TG 47:1

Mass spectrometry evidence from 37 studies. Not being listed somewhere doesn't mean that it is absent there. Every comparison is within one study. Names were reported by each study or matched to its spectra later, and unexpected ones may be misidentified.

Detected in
liver (Mus musculus) — 6 studies
feces (Homo sapiens) — 3 studies
blood plasma (Homo sapiens) — 3 studies
head (Drosophila melanogaster) — 1 study
liver (Homo sapiens) — 1 study
urine (Homo sapiens) — 1 study
tongue (Homo sapiens) — 1 study
CD4+ T cells (Homo sapiens) — 1 study
breast milk (Homo sapiens) — 1 study
blood serum (Homo sapiens) — 1 study
subcutaneous adipose tissue (Homo sapiens) — 1 study
visceral adipose tissue (Homo sapiens) — 1 study
22Rv1 cells (Homo sapiens) — 1 study
HCT116 cells (Homo sapiens) — 1 study
thyroid (Homo sapiens) — 1 study
aortic valve (Homo sapiens) — 1 study
frontal cortex (Homo sapiens) — 1 study
Hep3B cells (Homo sapiens) — 1 study
cecal contents (Mus musculus) — 1 study
cecum (Mus musculus) — 1 study
cecum (Mus musculus with Bacteroides thetaiotaomicron) — 1 study
ear skin (Mus musculus) — 1 study
heart (Mus musculus) — 1 study
inguinal adipose tissue (Mus musculus) — 1 study
perigonadal adipose tissue (Mus musculus) — 1 study
cerebral cortex (Mus musculus) — 1 study
feces (Mus musculus) — 1 study
CD4+ T cells (Mus musculus) — 1 study
blood serum (Rattus norvegicus) — 1 study
blood plasma (Rattus norvegicus) — 1 study
feces (microbial community with Homo sapiens) — 1 study

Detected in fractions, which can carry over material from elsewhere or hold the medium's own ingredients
frontal cortex, extracellular vesicles (Homo sapiens) — 1 study
endothelial cells, extracellular vesicles (Mus musculus) — 1 study
cultured cells, culture medium (Veillonella parvula) — 1 study

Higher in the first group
calcific vs mildly diseased section, in bicuspid aortic valve tissue from male patients with fibro-calcific aortic valve disease: 3.3x (n=4)
lauric acid-rich diet vs normal chow, both with vehicle, in plasma of female mice with experimental autoimmune encephalomyelitis: 6x (n=9)
after meal vs before meal, high-fat diet, in blood plasma of rats fed a high-fat diet: 1.7x (n=10)
exclusive enteral nutrition diet vs omnivore diet, in stool of healthy adult volunteers: 5.7x (n=10)
outer layer of 3D spheroid vs 2D monolayer, in human HCT 116 colon carcinoma cells: 1.9x (n=4)
PFOA vs vehicle, in liver of male humanized PPARa mice: 3.2x (n=5)
maternal high-fat diet vs maternal control diet, offspring on control diet, in liver of adult male C57BL/6 mice: 4.6x (n=5)
high-fat diet for mother and offspring vs control diet for both, in liver of adult male C57BL/6 mice: 7.8x (n=4)
high-fat diet for mother and offspring vs control diet for both, in macrophage Hif1a knockout, in liver of adult male C57BL/6 mice: 6.4x (n=5)

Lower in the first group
high-fat diet vs low-fat control diet, before meal, in blood plasma of rats fed a high-fat diet vs blood plasma of rats fed a low-fat control diet: 1.7x (n=10)
high-fat diet (placebo water) vs chow diet, in cecal contents of C57BL/6J mice: 8.3x (n=3)
glial Ak1 knockdown vs control, in heads of adult Drosophila melanogaster: 1.7x (n=3)
oleic acid (24 h) vs basal medium, in wild-type PNPLA3 cells, in human Hep3B cells expressing wild-type PNPLA3: 2.1x (n=12)
high fat diet vs low fat diet, both with vehicle, in liver of adult male C57BL/6J mice: 2.4x (n=12)
macrophage Hif1a knockout vs wild type, maternal high-fat diet and control diet for offspring, in liver of adult male C57BL/6 mice: 5x (n=5)